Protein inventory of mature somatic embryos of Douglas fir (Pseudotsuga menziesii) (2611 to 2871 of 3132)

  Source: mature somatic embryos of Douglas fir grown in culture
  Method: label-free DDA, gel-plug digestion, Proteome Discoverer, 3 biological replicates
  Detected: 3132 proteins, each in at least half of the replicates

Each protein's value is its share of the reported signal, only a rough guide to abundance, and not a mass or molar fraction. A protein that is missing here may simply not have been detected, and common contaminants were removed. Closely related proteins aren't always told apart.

| Gene or accession | Protein | Share (ppm) |
| --- | --- | --- |
| PSME_00011670-RA | putative clathrin assembly protein At5g35200 | 18 |
| PSME_00033948-RA | alpha,alpha-trehalose-phosphate synthase | 18 |
| PSME_00048785-RA | WW domain-containing protein C11B10.08 isoform X3 | 18 |
| PSME_00000790-RA | cullin-4 | 18 |
| PSME_00000510-RA | serine/threonine protein phosphatase 2A 59 kDa regulatory subunit B' gamma isoform-like | 18 |
| PSME_00047495-RA | Delta(3,5)-Delta(2,4)-dienoyl-CoA isomerase | 18 |
| PSME_00047761-RA | Momilactone A synthase | 18 |
| PSME_00002631-RA | E3 ubiquitin-protein ligase UPL3-like | 18 |
| PSME_00018737-RA | dirigent protein 17-like | 18 |
| PSME_00027789-RA | syntaxin-132 | 18 |
| PSME_00005525-RA | transcription factor Pur-alpha 1-like isoform X1 | 18 |
| PSME_00019484-RA | putative eukaryotic translation initiation factor 5-2 | 18 |
| PSME_00007495-RA | bifunctional epoxide hydrolase 2 | 18 |
| PSME_00019009-RA | LETM1 and EF-hand domain-containing protein 1, mitochondrial | 18 |
| PSME_00011569-RA | ubiquitin thioesterase otubain-like | 18 |
| PSME_00011378-RA | subtilisin-like protease isoform X1 | 18 |
| PSME_00033377-RA | tubulin-folding cofactor E | 18 |
| PSME_00001836-RA | serine/threonine-protein kinase TNNI3K-like | 17 |
| PSME_00040080-RA | protein ELC-like | 17 |
| PSME_00008316-RA | probable pectinesterase/pectinesterase inhibitor 51 | 17 |
| PSME_00050468-RA | germin-like protein 12-2 | 17 |
| PSME_00041836-RA | electron transfer flavoprotein subunit beta, mitochondrial | 17 |
| PSME_00004217-RA | mannosyl-oligosaccharide 1,2-alpha-mannosidase MNS3 isoform X2 | 17 |
| PSME_00018406-RA | probable carboxylesterase 15 | 17 |
| PSME_00022275-RA | 2-oxoglutarate (2OG) and Fe(II)-dependent oxygenase superfamily protei | 17 |
| PSME_00054504-RA | Heterodimeric geranylgeranyl pyrophosphate synthase small subunit | 17 |
| PSME_00023166-RA | branchpoint-bridging protein-like | 17 |
| PSME_00028387-RA | blue copper protein-like | 17 |
| PSME_00001927-RA | alanine aminotransferase 2 | 17 |
| PSME_00047911-RA | calmodulin | 17 |
| PSME_00037658-RA | 50S ribosomal protein HLP, mitochondrial | 17 |
| PSME_00011639-RA | LOW QUALITY PROTEIN: CO(2)-response secreted protease | 17 |
| PSME_00007206-RA | protein BONZAI 1-like | 17 |
| PSME_00016590-RA | pantothenate kinase 2 isoform X1 | 17 |
| PSME_00018015-RA | caffeic acid 3-O-methyltransferase | 17 |
| PSME_00009109-RA | dynamin-related protein 3A-like | 17 |
| PSME_00004541-RA | Purple acid phosphatase precursor, putative | 17 |
| PSME_00031100-RA | cyclic phosphodiesterase | 17 |
| PSME_00013320-RA | Coatomer subunit beta-1 | 17 |
| PSME_00048542-RA | peroxidase 17-like | 17 |
| PSME_00037911-RA | Xylem bark cysteine peptidase 3 isoform 1 | 17 |
| PSME_00008217-RA | 50S ribosomal protein L21 | 17 |
| PSME_00049467-RA | non-specific phospholipase C1 | 17 |
| PSME_00000840-RA | threonine dehydratase biosynthetic, chloroplastic | 17 |
| PSME_00031767-RA | Zinc finger and BTB domain-containing protein 11 isoform 2, partial | 16 |
| PSME_00013514-RA | zeatin O-glucosyltransferase-like | 16 |
| PSME_00013966-RA | Aspartic proteinase Asp1 precursor, putative | 16 |
| PSME_00012876-RA | hsp70 nucleotide exchange factor FES1 isoform X1 | 16 |
| PSME_00030979-RA | RNA-binding protein CP29B, chloroplastic | 16 |
| PSME_00000181-RA | 26S proteasome AAA-ATPase subunit family protein | 16 |
| PSME_00027645-RA |  | 16 |
| PSME_00001581-RA | V-type proton ATPase subunit H | 16 |
| PSME_00017472-RA | large proline-rich protein BAG6-like | 16 |
| PSME_00042227-RA | cytochrome c1-2, heme protein, mitochondrial | 16 |
| PSME_00034626-RA | probable methyltransferase PMT17 isoform X1 | 16 |
| PSME_00004199-RA | calcium-dependent protein kinase 1-like | 16 |
| PSME_00015945-RA | beta-amylase 1, chloroplastic | 16 |
| PSME_00032965-RA | protease Do-like 7 isoform X2 | 16 |
| PSME_00012373-RA | putative methyltransferase DDB_G0268948 | 16 |
| PSME_00035173-RA | protein TIC 62, chloroplastic | 16 |
| PSME_00019923-RA | peroxidase 31 | 16 |
| PSME_00025735-RA | 50S ribosomal protein L11, chloroplastic isoform X2 | 16 |
| PSME_00012704-RA | transmembrane emp24 domain-containing protein p24delta9 | 16 |
| PSME_00007671-RA | catalase isozyme 1-like | 16 |
| PSME_00016602-RA | 18.1 kDa class I heat shock protein-like | 16 |
| PSME_00026047-RA | disease resistance response protein 206 | 16 |
| PSME_00003779-RA | protein SSUH2 homolog isoform X1 | 16 |
| PSME_00042490-RA | Mechanosensitive ion channel protein isoform 3 | 16 |
| PSME_00034384-RA | Isocitrate/isopropylmalate dehydrogenase family protein isoform 1 | 16 |
| PSME_00000943-RA | probable eukaryotic translation initiation factor 5-1 | 16 |
| PSME_00019978-RA | glutathione S-transferase U17-like | 16 |
| PSME_00006470-RA | methylthioribose-1-phosphate isomerase | 16 |
| PSME_00042705-RA | Flavonol synthase | 15 |
| PSME_00015383-RA | GDSL esterase/lipase At1g74460 | 15 |
| PSME_00007040-RA | aspartic proteinase nepenthesin-2 | 15 |
| PSME_00034191-RA | peroxidase 4-like | 15 |
| PSME_00022570-RA | 4-coumarate--CoA ligase-like 1 | 15 |
| PSME_00031234-RA | bifunctional 3-dehydroquinate dehydratase/shikimate dehydrogenase, chloroplastic-like | 15 |
| PSME_00012895-RA | purple acid phosphatase 15 | 15 |
| PSME_00029479-RA | nephrocystin-3 | 15 |
| PSME_00016521-RA | electron transporter, putative | 15 |
| PSME_00056311-RA | UDP-glycosyltransferase 73C3 | 15 |
| PSME_00050089-RA | trans-cinnamate 4-monooxygenase | 15 |
| PSME_00039114-RA |  | 15 |
| PSME_00038709-RA | phytoene synthase 2, chloroplastic-like | 15 |
| PSME_00028046-RA | NADH dehydrogenase | 15 |
| PSME_00030771-RA | L-gulonolactone oxidase-like | 15 |
| PSME_00007060-RA |  | 15 |
| PSME_00008384-RA | eukaryotic translation initiation factor 3 subunit M | 15 |
| PSME_00031611-RA | ribulose bisphosphate carboxylase/oxygenase activase, chloroplastic isoform X1 | 15 |
| PSME_00051546-RA | cysteine-rich repeat secretory protein 55-like | 15 |
| PSME_00056043-RA | BAHD acyltransferase DCR | 15 |
| PSME_00036627-RA | transcription elongation factor s-II, putative | 15 |
| PSME_00006153-RA | transmembrane 9 superfamily member 4-like | 15 |
| PSME_00011367-RA | probable polygalacturonase non-catalytic subunit JP650 | 15 |
| PSME_00019416-RA | cyprosin | 15 |
| PSME_00001102-RA | WD repeat and HMG-box DNA-binding protein 1 | 15 |
| PSME_00025997-RA | peptide methionine sulfoxide reductase B5-like isoform X1 | 15 |
| PSME_00015956-RA | photosystem II stability/assembly factor HCF136, chloroplastic-like isoform X1 | 15 |
| PSME_00026913-RA | Cultured cell, putative isoform 1 | 15 |
| PSME_00018350-RA | cell division control protein 48 homolog D | 15 |
| PSME_00045839-RA | protein YLS2-like | 15 |
| PSME_00030831-RA | peroxisomal (S)-2-hydroxy-acid oxidase GLO1-like | 14 |
| PSME_00040104-RA | caleosin isoform X1 | 14 |
| PSME_00003012-RA | ABC transporter C family member 2 | 14 |
| PSME_00026766-RA | RNA demethylase ALKBH5-like | 14 |
| PSME_00042741-RA | RAB GTPase B1C isoform 1 | 14 |
| PSME_00014943-RA | endoglucanase 3-like isoform X1 | 14 |
| PSME_00034776-RA | protein SRG1-like | 14 |
| PSME_00019312-RA | PI-PLC X domain-containing protein At5g67130 | 14 |
| PSME_00034011-RA | cleavage and polyadenylation specificity factor subunit 3-I | 14 |
| PSME_00002654-RA | probable inositol oxygenase | 14 |
| PSME_00000065-RA | ATP-dependent DNA helicase DDM1 | 14 |
| PSME_00004525-RA | LOW QUALITY PROTEIN: protein FAM184A | 14 |
| PSME_00052788-RA | 2-methylene-furan-3-one reductase-like | 14 |
| PSME_00026579-RA | S-adenosylmethionine synthase 5 | 14 |
| PSME_00019846-RA | endoribonuclease Dicer homolog 2a-like isoform X5 | 14 |
| PSME_00005541-RA | 14-3-3-like protein D | 14 |
| PSME_00028908-RA | heat shock 22 kDa protein, mitochondrial isoform X1 | 14 |
| PSME_00023723-RA | 1-deoxy-D-xylulose 5-phosphate reductoisomerase, chloroplastic | 14 |
| PSME_00013834-RA | probable glutamate dehydrogenase 3 | 14 |
| PSME_00000494-RA | probable aminotransferase TAT2 isoform X2 | 14 |
| PSME_00015563-RA |  | 14 |
| PSME_00019307-RA | serine hydroxymethyltransferase 4 | 14 |
| PSME_00025641-RA | vacuolar protein sorting-associated protein 32 homolog 2-like | 14 |
| PSME_00008345-RA | E3 ubiquitin-protein ligase RGLG2 | 14 |
| PSME_00028787-RA | Rieske (2Fe-2S) domain-containing protein | 14 |
| PSME_00056259-RA | putative DNA-binding protein ESCAROLA | 14 |
| PSME_00012184-RA | kinesin-13A | 14 |
| PSME_00006951-RA | translational activator GCN1 | 14 |
| PSME_00010392-RA | long chain acyl-CoA synthetase 6, peroxisomal-like | 14 |
| PSME_00042573-RA | ras-related protein RABC1 | 14 |
| PSME_00030720-RA | Chain A family protein | 14 |
| PSME_00011041-RA |  | 13 |
| PSME_00054975-RA | arogenate dehydratase 3, chloroplastic | 13 |
| PSME_00049328-RA | peroxidase 4-like | 13 |
| PSME_00012354-RA |  | 13 |
| PSME_00000155-RA | probable leucine-rich repeat receptor-like protein kinase At1g35710 | 13 |
| PSME_00043986-RA | Uncharacterized protein TCM_046763 | 13 |
| PSME_00008985-RA | histidine--tRNA ligase | 13 |
| PSME_00032633-RA | titin-like isoform X1 | 13 |
| PSME_00003901-RA | symplekin-like isoform X3 | 13 |
| PSME_00037603-RA | probable ADP-ribosylation factor GTPase-activating protein AGD8 | 13 |
| PSME_00047154-RA | not_annotated | 13 |
| PSME_00002694-RA | hyoscyamine 6-dioxygenase-like | 13 |
| PSME_00008057-RA | zeta-carotene desaturase, chloroplastic/chromoplastic | 13 |
| PSME_00033735-RA | serine carboxypeptidase-like 27 | 13 |
| PSME_00025819-RA | dentin sialophosphoprotein-like isoform X3 | 13 |
| PSME_00026618-RA | 6,7-dimethyl-8-ribityllumazine synthase | 13 |
| PSME_00028415-RA | translational activator GCN1 | 13 |
| PSME_00016661-RA | EXORDIUM like 2 | 13 |
| PSME_00013895-RA | translation factor GUF1 homolog, mitochondrial | 13 |
| PSME_00053525-RA | aspartic proteinase nepenthesin-2-like | 13 |
| PSME_00024453-RA | linoleate 13S-lipoxygenase 2-1, chloroplastic-like, partial | 13 |
| PSME_00000378-RA | calponin homology domain-containing protein DDB_G0272472 | 13 |
| PSME_00029766-RA | GHMP kinase-related family protein | 13 |
| PSME_00018465-RA | 50S ribosomal protein L9, chloroplastic | 13 |
| PSME_00034559-RA | ribosomal protein S8 (chloroplast) | 13 |
| PSME_00001027-RA | coiled-coil domain-containing protein 25 | 13 |
| PSME_00010686-RA | serine/threonine-protein phosphatase PP1 | 13 |
| PSME_00035192-RA | GPN-loop GTPase 1 homolog isoform X2 | 13 |
| PSME_00049689-RA | cationic peroxidase 1-like | 13 |
| PSME_00019732-RA | UF642 l-GalL-responsive protein 1 | 13 |
| PSME_00049448-RA | protein EXORDIUM-like 2 | 13 |
| PSME_00001635-RA | nucleolar GTP-binding protein, putative | 13 |
| PSME_00018649-RA | cinnamoyl-CoA reductase family protein | 13 |
| PSME_00055723-RA | 50S ribosomal protein L31, chloroplastic | 13 |
| PSME_00010100-RA | probable receptor-like protein kinase At1g30570 isoform X1 | 13 |
| PSME_00016277-RA | ubiquinol oxidase 1a, mitochondrial-like | 13 |
| PSME_00020472-RA | O-fucosyltransferase family protein | 13 |
| PSME_00006949-RA | translational activator GCN1-like isoform X1 | 13 |
| PSME_00011219-RA | Interactor of constitutive active ROPs 2 | 12 |
| PSME_00047487-RA | 14-3-3 protein 4 | 12 |
| PSME_00040941-RA | endoglucanase 20 isoform X2 | 12 |
| PSME_00012569-RA | Chain A family protein | 12 |
| PSME_00029325-RA | strictosidine synthase 1-like | 12 |
| PSME_00009134-RA | Ku80 family protein | 12 |
| PSME_00002208-RA | lipoxygenase isoform X1 | 12 |
| PSME_00050248-RA | Sar1-family small GTPase | 12 |
| PSME_00016833-RA | probable nucleoredoxin 2 isoform X1 | 12 |
| PSME_00056615-RA | arogenate dehydratase/prephenate dehydratase 6, chloroplastic-like | 12 |
| PSME_00034311-RA | glucan endo-1,3-beta-glucosidase 11-like isoform X1 | 12 |
| PSME_00024376-RA | mitogen-activated protein kinase kinase 6 | 12 |
| PSME_00052809-RA | germin-like protein 8-14 | 12 |
| PSME_00043997-RA | ADP,ATP carrier protein 2, chloroplastic | 12 |
| PSME_00009192-RA | Coatomer subunit beta-1 | 12 |
| PSME_00049459-RA | probable transcription factor PosF21 | 12 |
| PSME_00035873-RA | linoleate 13S-lipoxygenase 3-1, chloroplastic-like | 12 |
| PSME_00002298-RA | GDSL esterase/lipase CPRD49 | 12 |
| PSME_00035674-RA | protein HHL1, chloroplastic-like isoform X2 | 12 |
| PSME_00037940-RA | putative receptor-like protein kinase At4g00960 | 11 |
| PSME_00052011-RA | hydroquinone glucosyltransferase-like | 11 |
| PSME_00012076-RA | 2-alkenal reductase (NADP(+)-dependent) | 11 |
| PSME_00030936-RA | Cellulase protein | 11 |
| PSME_00009744-RA | protein TUNICAMYCIN INDUCED 1 | 11 |
| PSME_00000873-RA | DNA-directed RNA polymerase II subunit 1 | 11 |
| PSME_00031582-RA | target of Myb protein 1 | 11 |
| PSME_00043925-RA | zeatin O-glucosyltransferase | 11 |
| PSME_00050139-RA | protein HOTHEAD-like | 11 |
| PSME_00037039-RA | zinc finger protein, putative | 11 |
| PSME_00003890-RA | PUTATIVE TYPE 1 MEMBRANE family protein | 11 |
| PSME_00035591-RA | A-kinase anchor protein 12-like isoform X3 | 11 |
| PSME_00043823-RA | mavicyanin-like | 11 |
| PSME_00011723-RA | protein trichome birefringence-like 2 | 11 |
| PSME_00019903-RA | probable nucleoredoxin 1 | 11 |
| PSME_00009029-RA | kinesin-like protein KCA2 isoform X1 | 11 |
| PSME_00013768-RA | LIM domain-containing protein WLIM1 isoform X1 | 11 |
| PSME_00000841-RA | threonine dehydratase biosynthetic, chloroplastic | 11 |
| PSME_00030516-RA | probable protein phosphatase 2C 9 | 11 |
| PSME_00048429-RA | magnesium-protoporphyrin IX monomethyl ester | 11 |
| PSME_00027723-RA | aldehyde dehydrogenase family 3 member H1-like isoform X2 | 11 |
| PSME_00001498-RA | glucan endo-1,3-beta-glucosidase 7 | 11 |
| PSME_00000657-RA | Xyloglucan endotransglucosylase/hydrolase protein A precursor, putative | 11 |
| PSME_00052601-RA | methyl-CpG-binding domain-containing protein 11-like | 11 |
| PSME_00015016-RA | nuclear valosin-containing protein-like isoform X1 | 11 |
| PSME_00022622-RA | probable xyloglucan endotransglucosylase/hydrolase | 11 |
| PSME_00000157-RA | UDP-glucuronate 4-epimerase 3 | 11 |
| PSME_00013820-RA | DEAD-box ATP-dependent RNA helicase 7 | 11 |
| PSME_00018054-RA | NPL4-like protein 1 | 11 |
| PSME_00016777-RA | 16.9 kDa class I heat shock protein 1-like | 11 |
| PSME_00015393-RA | coatomer subunit beta-1 | 11 |
| PSME_00009260-RA |  | 11 |
| PSME_00005109-RA | probable linoleate 9S-lipoxygenase 5 | 11 |
| PSME_00008890-RA | asparagine synthetase | 11 |
| PSME_00011005-RA | importin beta-like SAD2 | 11 |
| PSME_00046409-RA | thioredoxin-like 2, chloroplastic | 11 |
| PSME_00026848-RA | zinc finger CCCH domain-containing protein 55 isoform X2 | 11 |
| PSME_00012477-RA | dihydroflavonol-4-reductase | 11 |
| PSME_00017414-RA | peroxidase 41-like | 11 |
| PSME_00043094-RA | galactose oxidase-like | 10 |
| PSME_00020959-RA | nucleolar protein 16 | 10 |
| PSME_00034625-RA | protein-tyrosine-phosphatase IBR5 | 10 |
| PSME_00042093-RA | short-chain dehydrogenase reductase 2a-like | 10 |
| PSME_00005069-RA | serine/threonine-protein phosphatase 2A 65 kDa regulatory subunit A beta isoform | 10 |
| PSME_00052480-RA | scopoletin glucosyltransferase | 10 |
| PSME_00038701-RA | farnesyl pyrophosphate synthase 1-like | 10 |
| PSME_00053296-RA | WD repeat-containing protein 82 | 10 |
| PSME_00036591-RA | phosphoglycerate mutase | 10 |
| PSME_00038260-RA | probable linoleate 9S-lipoxygenase 5-like isoform X2 | 10 |
| PSME_00000085-RA | DNA polymerase epsilon subunit C | 10 |
| PSME_00043263-RA | protein PMR5 | 10 |
| PSME_00002379-RA | protein PAT1 homolog 1-like isoform X1 | 10 |
| PSME_00033818-RA | monocopper oxidase-like protein SKU5 | 10 |
| PSME_00007605-RA |  | 10 |
| PSME_00009133-RA | ATP-dependent DNA helicase 2 subunit KU80 | 9.9 |
| PSME_00031543-RA | 40S ribosomal protein S2-2-like | 9.9 |
| PSME_00051409-RA | naringenin,2-oxoglutarate 3-dioxygenase-like | 9.9 |
| PSME_00019626-RA | multicopper oxidase LPR2-like | 9.8 |
| PSME_00037608-RA | small glutamine-rich tetratricopeptide repeat-containing protein-like | 9.8 |
| PSME_00008876-RA | (R,S)-reticuline 7-O-methyltransferase | 9.8 |
| PSME_00007989-RA | early light-induced protein 1, chloroplastic | 9.8 |
| PSME_00012232-RA | SH3 domain-containing protein isoform 3 | 9.8 |
| PSME_00015163-RA | probable 6-phosphogluconolactonase 4, chloroplastic isoform X1 | 9.7 |
| PSME_00016649-RA | LOW QUALITY PROTEIN: CO(2)-response secreted protease | 9.7 |
| PSME_00045999-RA | epoxide hydrolase 4-like isoform X2 | 9.7 |
| PSME_00032499-RA | CCR4-NOT transcription complex subunit 1-like isoform X3 | 9.7 |
| PSME_00049875-RA | glucan endo-1,3-beta-glucosidase 13 isoform X1 | 9.7 |
| PSME_00040173-RA | bifunctional epoxide hydrolase 2-like | 9.7 |
| PSME_00021747-RA | Defensin MtDef4.4 | 9.6 |
| PSME_00010825-RA | methylcrotonoyl-CoA carboxylase beta chain, mitochondrial | 9.6 |
| PSME_00034627-RA | probable methyltransferase PMT18 isoform X2 | 9.6 |